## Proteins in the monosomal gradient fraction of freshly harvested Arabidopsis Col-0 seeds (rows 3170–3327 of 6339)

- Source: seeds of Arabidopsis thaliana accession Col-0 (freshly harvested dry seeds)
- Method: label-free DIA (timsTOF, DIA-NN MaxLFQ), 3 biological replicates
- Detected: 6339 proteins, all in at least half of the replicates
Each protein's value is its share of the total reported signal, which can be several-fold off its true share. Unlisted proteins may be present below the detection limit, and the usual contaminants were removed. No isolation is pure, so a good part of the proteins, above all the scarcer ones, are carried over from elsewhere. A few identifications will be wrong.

{"gene": "MRS2-11", "protein": "Magnesium transporter MRS2-11, chloroplastic", "share (ppm)": 14, "detected_in": "3/3"}
{"gene": "ILL1", "protein": "IAA-amino acid hydrolase ILR1-like 1", "share (ppm)": 14, "detected_in": "3/3"}
{"gene": "At2g26230", "protein": "Uricase", "share (ppm)": 14, "detected_in": "3/3"}
{"gene": "KOC1", "protein": "Protein KINASE OF THE OUTER CHLOROPLAST MEMBRANE 1", "share (ppm)": 14, "detected_in": "3/3"}
{"gene": "XYLT", "protein": "Beta-1,2-xylosyltransferase", "share (ppm)": 14, "detected_in": "3/3"}
{"gene": "At1g32220", "protein": "Uncharacterized protein At1g32220, chloroplastic", "share (ppm)": 14, "detected_in": "3/3"}
{"gene": "CDS2", "protein": "Phosphatidate cytidylyltransferase 2", "share (ppm)": 14, "detected_in": "3/3"}
{"gene": "ARID5", "protein": "AT-rich interactive domain-containing protein 5", "share (ppm)": 14, "detected_in": "3/3"}
{"gene": "PMP22", "protein": "Peroxisomal membrane protein PMP22", "share (ppm)": 14, "detected_in": "3/3"}
{"gene": "At1g71250", "protein": "GDSL esterase/lipase At1g71250", "share (ppm)": 14, "detected_in": "3/3"}
{"gene": "At5g56590", "protein": "Glucan endo-1,3-beta-glucosidase 13", "share (ppm)": 14, "detected_in": "3/3"}
{"gene": "LPPG", "protein": "Lipid phosphate phosphatase gamma", "share (ppm)": 14, "detected_in": "3/3"}
{"gene": "MUA22.12", "protein": "Major facilitator superfamily protein", "share (ppm)": 14, "detected_in": "3/3"}
{"gene": "At1g71810", "protein": "Uncharacterized aarF domain-containing protein kinase At1g71810, chloroplastic", "share (ppm)": 14, "detected_in": "3/3"}
{"gene": "CIPK26", "protein": "CBL-interacting serine/threonine-protein kinase 26", "share (ppm)": 14, "detected_in": "3/3"}
{"gene": "At1g22510", "protein": "E3 ubiquitin-protein ligase RNF170-like protein (DUF 1232)", "share (ppm)": 14, "detected_in": "3/3"}
{"gene": "PRS3", "protein": "Ribose-phosphate pyrophosphokinase 3, chloroplastic", "share (ppm)": 14, "detected_in": "3/3"}
{"gene": "AIG2LC", "protein": "AIG2-like protein C", "share (ppm)": 14, "detected_in": "3/3"}
{"gene": "VRN1", "protein": "B3 domain-containing transcription factor VRN1", "share (ppm)": 14, "detected_in": "3/3"}
{"gene": "QCR9", "protein": "Cytochrome b-c1 complex subunit 9, mitochondrial", "share (ppm)": 14, "detected_in": "3/3"}
{"gene": "ENODL19", "protein": "Early nodulin-like protein 19", "share (ppm)": 14, "detected_in": "2/3"}
{"gene": "At1g15060", "protein": "Alpha/beta hydrolase family protein", "share (ppm)": 14, "detected_in": "3/3"}
{"gene": "RNR2A", "protein": "Ribonucleoside-diphosphate reductase small chain A", "share (ppm)": 14, "detected_in": "3/3"}
{"gene": "At3g08780", "protein": "AT3g08780/F17O14_25", "share (ppm)": 14, "detected_in": "3/3"}
{"gene": "LLR1", "protein": "Di-glucose binding protein with Leucine-rich repeat domain-containing protein", "share (ppm)": 14, "detected_in": "3/3"}
{"gene": "FMT", "protein": "Clustered mitochondria protein", "share (ppm)": 14, "detected_in": "3/3"}
{"gene": "At2g39630", "protein": "dolichyl-phosphate beta-glucosyltransferase", "share (ppm)": 14, "detected_in": "3/3"}
{"gene": "HIPL2", "protein": "HIPL2 protein", "share (ppm)": 14, "detected_in": "3/3"}
{"gene": "At5g66720", "protein": "Probable protein phosphatase 2C 80", "share (ppm)": 14, "detected_in": "3/3"}
{"gene": "F9K21.210", "protein": "RNA binding (RRM/RBD/RNP motifs) family protein", "share (ppm)": 14, "detected_in": "2/3"}
{"gene": "CXE4", "protein": "Probable carboxylesterase 4, mitochondrial", "share (ppm)": 14, "detected_in": "3/3"}
{"gene": "ASG2", "protein": "Protein ALTERED SEED GERMINATION 2", "share (ppm)": 14, "detected_in": "3/3"}
{"gene": "WDR12", "protein": "Ribosome biogenesis protein WDR12 homolog", "share (ppm)": 14, "detected_in": "3/3"}
{"gene": "HXK2", "protein": "Hexokinase-2", "share (ppm)": 14, "detected_in": "3/3"}
{"gene": "HISN3", "protein": "1-(5-phosphoribosyl)-5-[(5-phosphoribosylamino)methylideneamino] imidazole-4-carboxamide isomerase HISN3, chloroplastic", "share (ppm)": 14, "detected_in": "3/3"}
{"gene": "VPS51", "protein": "Vacuolar protein sorting-associated protein 51 homolog", "share (ppm)": 14, "detected_in": "3/3"}
{"gene": "EXL1", "protein": "Protein EXORDIUM-like 1", "share (ppm)": 14, "detected_in": "3/3"}
{"gene": "EIF(ISO)4G2", "protein": "Eukaryotic translation initiation factor isoform 4G-2", "share (ppm)": 14, "detected_in": "3/3"}
{"gene": "PDE334", "protein": "AT4g32260/F10M6_100", "share (ppm)": 14, "detected_in": "3/3"}
{"gene": "CALS11/CALS12", "protein": "Callose synthase 11", "share (ppm)": 14, "detected_in": "3/3"}
{"gene": "VPS32.2", "protein": "Vacuolar protein sorting-associated protein 32 homolog 2", "share (ppm)": 14, "detected_in": "3/3"}
{"gene": "BGLU11", "protein": "Beta-glucosidase 11", "share (ppm)": 14, "detected_in": "3/3"}
{"gene": "NTR1", "protein": "Thioredoxin reductase 1, mitochondrial", "share (ppm)": 14, "detected_in": "3/3"}
{"gene": "MTACP2", "protein": "Acyl carrier protein 2, mitochondrial", "share (ppm)": 14, "detected_in": "3/3"}
{"gene": "THH1", "protein": "Protein TOM THREE HOMOLOG 1", "share (ppm)": 14, "detected_in": "3/3"}
{"gene": "ALDH3I1", "protein": "Aldehyde dehydrogenase family 3 member I1, chloroplastic", "share (ppm)": 14, "detected_in": "3/3"}
{"gene": "CYP72A14", "protein": "Cytochrome P450 72A14", "share (ppm)": 14, "detected_in": "3/3"}
{"gene": "MBG8.14", "protein": "Inositol-1,4,5-trisphosphate 5-phosphatase", "share (ppm)": 14, "detected_in": "3/3"}
{"gene": "At3g04170", "protein": "Germin-like protein subfamily 1 member 3", "share (ppm)": 14, "detected_in": "3/3"}
{"gene": "FER3", "protein": "Ferritin-3, chloroplastic", "share (ppm)": 14, "detected_in": "3/3"}
{"gene": "STKL1", "protein": "Transcription factor STKL1", "share (ppm)": 14, "detected_in": "3/3"}
{"gene": "At1g63660", "protein": "GMP synthase [glutamine-hydrolyzing]", "share (ppm)": 14, "detected_in": "3/3"}
{"gene": "ATG101", "protein": "Autophagy-related protein 101", "share (ppm)": 14, "detected_in": "3/3"}
{"gene": "CHR12", "protein": "Probable ATP-dependent DNA helicase CHR12", "share (ppm)": 14, "detected_in": "3/3"}
{"gene": "At1g21400", "protein": "2-oxoisovalerate dehydrogenase subunit alpha 1, mitochondrial", "share (ppm)": 14, "detected_in": "3/3"}
{"gene": "SWAP1", "protein": "SUPPRESSOR-OF-WHITE-APRICOT/SURP RNA-binding domain containing protein 1", "share (ppm)": 14, "detected_in": "2/3"}
{"gene": "At5g06050", "protein": "Probable methyltransferase PMT12", "share (ppm)": 14, "detected_in": "3/3"}
{"gene": "HAG3", "protein": "Elongator complex protein 3", "share (ppm)": 14, "detected_in": "3/3"}
{"gene": "At5g25820", "protein": "Exostosin family protein", "share (ppm)": 14, "detected_in": "3/3"}
{"gene": "VLN2", "protein": "Villin-2", "share (ppm)": 14, "detected_in": "3/3"}
{"gene": "I-2", "protein": "Protein phosphatase inhibitor 2", "share (ppm)": 13, "detected_in": "3/3"}
{"gene": "PLMT", "protein": "Phosphatidyl-N-methylethanolamine N-methyltransferase", "share (ppm)": 13, "detected_in": "3/3"}
{"gene": "F13G24.260", "protein": "Furry", "share (ppm)": 13, "detected_in": "3/3"}
{"gene": "NUP160", "protein": "Nuclear pore complex protein NUP160", "share (ppm)": 13, "detected_in": "3/3"}
{"gene": "AXR1", "protein": "NEDD8-activating enzyme E1 regulatory subunit AXR1", "share (ppm)": 13, "detected_in": "3/3"}
{"gene": "GPX3", "protein": "Probable glutathione peroxidase 3, mitochondrial", "share (ppm)": 13, "detected_in": "3/3"}
{"gene": "SYP23/SYP22", "protein": "Syntaxin-23", "share (ppm)": 13, "detected_in": "3/3"}
{"gene": "MTERF33", "protein": "Mitochondrial transcription termination factor family protein", "share (ppm)": 13, "detected_in": "2/3"}
{"gene": "GSTF5", "protein": "Glutathione S-transferase F5", "share (ppm)": 13, "detected_in": "3/3"}
{"gene": "MUF9.21", "protein": "RING/U-box superfamily protein", "share (ppm)": 13, "detected_in": "3/3"}
{"gene": "GBPL2", "protein": "Guanylate-binding family protein", "share (ppm)": 13, "detected_in": "3/3"}
{"gene": "MIC60", "protein": "MICOS complex subunit MIC60, mitochondrial", "share (ppm)": 13, "detected_in": "3/3"}
{"gene": "TGD1", "protein": "Protein TRIGALACTOSYLDIACYLGLYCEROL 1, chloroplastic", "share (ppm)": 13, "detected_in": "3/3"}
{"gene": "TRE1", "protein": "Trehalase", "share (ppm)": 13, "detected_in": "3/3"}
{"gene": "TRS120", "protein": "Trafficking protein particle complex II-specific subunit 120 homolog", "share (ppm)": 13, "detected_in": "3/3"}
{"gene": "PES1", "protein": "Phytyl ester synthase 1, chloroplastic", "share (ppm)": 13, "detected_in": "3/3"}
{"gene": "TET8", "protein": "Tetraspanin-8", "share (ppm)": 13, "detected_in": "3/3"}
{"gene": "F24G24.80", "protein": "AT4g10280/F24G24_80", "share (ppm)": 13, "detected_in": "3/3"}
{"gene": "RPS7", "protein": "Small ribosomal subunit protein uS7m", "share (ppm)": 13, "detected_in": "3/3"}
{"gene": "At3g05100", "protein": "S-adenosyl-L-methionine-dependent methyltransferases superfamily protein", "share (ppm)": 13, "detected_in": "3/3"}
{"gene": "RAPTOR1", "protein": "Regulatory-associated protein of TOR 1", "share (ppm)": 13, "detected_in": "3/3"}
{"gene": "VAD1", "protein": "Protein VASCULAR ASSOCIATED DEATH 1, chloroplastic", "share (ppm)": 13, "detected_in": "3/3"}
{"gene": "EMB2004", "protein": "RNI-like superfamily protein", "share (ppm)": 13, "detected_in": "3/3"}
{"gene": "At1g75140", "protein": "Uncharacterized membrane protein At1g75140", "share (ppm)": 13, "detected_in": "3/3"}
{"gene": "SYP22", "protein": "Syntaxin-22", "share (ppm)": 13, "detected_in": "3/3"}
{"gene": "MRO11.7", "protein": "GPI-anchored adhesin-like protein", "share (ppm)": 13, "detected_in": "3/3"}
{"gene": "At1g44835", "protein": "YbaK/aminoacyl-tRNA synthetase-associated domain-containing protein", "share (ppm)": 13, "detected_in": "3/3"}
{"gene": "LIP2", "protein": "Triacylglycerol lipase 2", "share (ppm)": 13, "detected_in": "3/3"}
{"gene": "CUL3B/CUL3A", "protein": "Cullin-3B", "share (ppm)": 13, "detected_in": "3/3"}
{"gene": "At2g30710", "protein": "Expressed protein", "share (ppm)": 13, "detected_in": "3/3"}
{"gene": "PDV2", "protein": "Plastid division protein PDV2", "share (ppm)": 13, "detected_in": "3/3"}
{"gene": "SYP31", "protein": "Syntaxin-31", "share (ppm)": 13, "detected_in": "3/3"}
{"gene": "At2g21820", "protein": "At2g21820", "share (ppm)": 13, "detected_in": "3/3"}
{"gene": "HOS1", "protein": "E3 ubiquitin-protein ligase HOS1", "share (ppm)": 13, "detected_in": "3/3"}
{"gene": "NUDT25", "protein": "Nudix hydrolase 25", "share (ppm)": 13, "detected_in": "3/3"}
{"gene": "Y3IP1", "protein": "Ycf3-interacting protein 1, chloroplastic", "share (ppm)": 13, "detected_in": "3/3"}
{"gene": "OFUT38", "protein": "O-fucosyltransferase 38", "share (ppm)": 13, "detected_in": "3/3"}
{"gene": "At4g10140", "protein": "Transmembrane protein", "share (ppm)": 13, "detected_in": "3/3"}
{"gene": "At2g27260", "protein": "At2g27260/F12K2.16", "share (ppm)": 13, "detected_in": "3/3"}
{"gene": "rpoC2", "protein": "DNA-directed RNA polymerase subunit beta''", "share (ppm)": 13, "detected_in": "3/3"}
{"gene": "At1g23170", "protein": "Uncharacterized protein", "share (ppm)": 13, "detected_in": "3/3"}
{"gene": "SUVR5", "protein": "Histone-lysine N-methyltransferase SUVR5", "share (ppm)": 13, "detected_in": "2/3"}
{"gene": "PTAC10", "protein": "Protein PLASTID TRANSCRIPTIONALLY ACTIVE 10", "share (ppm)": 13, "detected_in": "3/3"}
{"gene": "CHL", "protein": "Chloroplastic lipocalin", "share (ppm)": 13, "detected_in": "3/3"}
{"gene": "SR30", "protein": "Serine/arginine-rich splicing factor SR30", "share (ppm)": 13, "detected_in": "3/3"}
{"gene": "NUA", "protein": "Nuclear-pore anchor", "share (ppm)": 13, "detected_in": "3/3"}
{"gene": "ABCI8", "protein": "Iron-sulfur cluster assembly SufBD family protein ABCI8, chloroplastic", "share (ppm)": 13, "detected_in": "3/3"}
{"gene": "At3g05900", "protein": "Neurofilament protein-like protein", "share (ppm)": 13, "detected_in": "3/3"}
{"gene": "At3g14220", "protein": "GDSL esterase/lipase At3g14220", "share (ppm)": 13, "detected_in": "3/3"}
{"gene": "KAT5", "protein": "3-ketoacyl-CoA thiolase 5, peroxisomal", "share (ppm)": 13, "detected_in": "3/3"}
{"gene": "At1g57770", "protein": "FAD/NAD(P)-binding oxidoreductase family protein", "share (ppm)": 13, "detected_in": "3/3"}
{"gene": "TIC22L", "protein": "Protein TIC 22-like, chloroplastic", "share (ppm)": 13, "detected_in": "3/3"}
{"gene": "ERD2B", "protein": "ER lumen protein-retaining receptor B", "share (ppm)": 13, "detected_in": "3/3"}
{"gene": "At3g23620", "protein": "Ribosome production factor 2 homolog", "share (ppm)": 13, "detected_in": "3/3"}
{"gene": "UKL1", "protein": "Uridine/cytidine kinase UKL1, chloroplastic", "share (ppm)": 13, "detected_in": "3/3"}
{"gene": "At5g12410", "protein": "At5g12410", "share (ppm)": 13, "detected_in": "3/3"}
{"gene": "SSL7", "protein": "Protein STRICTOSIDINE SYNTHASE-LIKE 7", "share (ppm)": 13, "detected_in": "3/3"}
{"gene": "KEG", "protein": "E3 ubiquitin-protein ligase KEG", "share (ppm)": 13, "detected_in": "3/3"}
{"gene": "FSD3", "protein": "Superoxide dismutase [Fe] 3, chloroplastic", "share (ppm)": 13, "detected_in": "3/3"}
{"gene": "PGRL1A", "protein": "PGR5-like protein 1A, chloroplastic", "share (ppm)": 13, "detected_in": "3/3"}
{"gene": "At3g27220", "protein": "Kelch repeat-containing protein At3g27220", "share (ppm)": 13, "detected_in": "3/3"}
{"gene": "NIFU5", "protein": "NifU-like protein 5, mitochondrial", "share (ppm)": 13, "detected_in": "3/3"}
{"gene": "PBB2", "protein": "Proteasome subunit beta type-7-B", "share (ppm)": 13, "detected_in": "2/3"}
{"gene": "GCL2", "protein": "LanC-like protein GCL2", "share (ppm)": 13, "detected_in": "3/3"}
{"gene": "NAPRT1", "protein": "Nicotinate phosphoribosyltransferase 1", "share (ppm)": 13, "detected_in": "3/3"}
{"gene": "At3g53650", "protein": "Histone H2B.8", "share (ppm)": 13, "detected_in": "3/3"}
{"gene": "At1g11940", "protein": "Core-2/I-branching beta-1,6-N-acetylglucosaminyltransferase family protein", "share (ppm)": 13, "detected_in": "3/3"}
{"gene": "DRT101", "protein": "Phosphoacetylglucosamine mutase", "share (ppm)": 13, "detected_in": "3/3"}
{"gene": "CLD1", "protein": "Alpha/beta-Hydrolases superfamily protein", "share (ppm)": 13, "detected_in": "3/3"}
{"gene": "COB", "protein": "Protein COBRA", "share (ppm)": 13, "detected_in": "3/3"}
{"gene": "FTRA2", "protein": "Ferredoxin/thioredoxin reductase subunit A (Variable subunit) 2", "share (ppm)": 13, "detected_in": "3/3"}
{"gene": "AHL15", "protein": "AT-hook motif nuclear-localized protein 15", "share (ppm)": 13, "detected_in": "3/3"}
{"gene": "VSP1", "protein": "Vegetative storage protein 1", "share (ppm)": 13, "detected_in": "3/3"}
{"gene": "CORI3", "protein": "Cystine lyase CORI3", "share (ppm)": 13, "detected_in": "3/3"}
{"gene": "PDF1A", "protein": "Peptide deformylase 1A, chloroplastic/mitochondrial", "share (ppm)": 13, "detected_in": "3/3"}
{"gene": "SWIB2", "protein": "Expressed protein", "share (ppm)": 13, "detected_in": "3/3"}
{"gene": "CYSD1", "protein": "Bifunctional L-3-cyanoalanine synthase/cysteine synthase D1", "share (ppm)": 13, "detected_in": "3/3"}
{"gene": "At1g01350", "protein": "Zinc finger CCCH domain-containing protein 1", "share (ppm)": 13, "detected_in": "3/3"}
{"gene": "PFK5", "protein": "ATP-dependent 6-phosphofructokinase 5, chloroplastic", "share (ppm)": 13, "detected_in": "3/3"}
{"gene": "BSL1", "protein": "Serine/threonine-protein phosphatase BSL1", "share (ppm)": 13, "detected_in": "3/3"}
{"gene": "F1C9.29", "protein": "F1C9.29 protein", "share (ppm)": 13, "detected_in": "3/3"}
{"gene": "ETFB", "protein": "Electron transfer flavoprotein subunit beta, mitochondrial", "share (ppm)": 13, "detected_in": "3/3"}
{"gene": "At1g05720", "protein": "Selenoprotein F", "share (ppm)": 13, "detected_in": "3/3"}
{"gene": "At5g53270/At5g53260", "protein": "Late embryogenesis abundant protein 50", "share (ppm)": 13, "detected_in": "3/3"}
{"gene": "RPS15AD", "protein": "Small ribosomal subunit protein uS8x", "share (ppm)": 13, "detected_in": "3/3"}
{"gene": "DSK2B", "protein": "Ubiquitin domain-containing protein DSK2b", "share (ppm)": 13, "detected_in": "3/3"}
{"gene": "AP1M2", "protein": "AP-1 complex subunit mu-2", "share (ppm)": 13, "detected_in": "3/3"}
{"gene": "GPN3", "protein": "GPN-loop GTPase 3", "share (ppm)": 13, "detected_in": "3/3"}
{"gene": "NDP1", "protein": "At5g02130", "share (ppm)": 13, "detected_in": "3/3"}
{"gene": "ZDS1", "protein": "Zeta-carotene desaturase, chloroplastic/chromoplastic", "share (ppm)": 13, "detected_in": "3/3"}
{"gene": "PHYB", "protein": "Phytochrome B", "share (ppm)": 13, "detected_in": "3/3"}
{"gene": "GLP8", "protein": "Germin-like protein subfamily 2 member 3", "share (ppm)": 13, "detected_in": "3/3"}
{"gene": "HIT4", "protein": "Protein HEAT INTOLERANT 4", "share (ppm)": 13, "detected_in": "3/3"}
{"gene": "YLS8", "protein": "Thioredoxin-like protein YLS8", "share (ppm)": 13, "detected_in": "3/3"}
{"gene": "U1A", "protein": "U1 small nuclear ribonucleoprotein A", "share (ppm)": 13, "detected_in": "3/3"}
{"gene": "NRPC2", "protein": "DNA-directed RNA polymerase III subunit 2", "share (ppm)": 13, "detected_in": "3/3"}
{"gene": "At1g22930", "protein": "T-complex protein 11", "share (ppm)": 13, "detected_in": "2/3"}
{"gene": "WDR55", "protein": "WD repeat-containing protein 55", "share (ppm)": 13, "detected_in": "3/3"}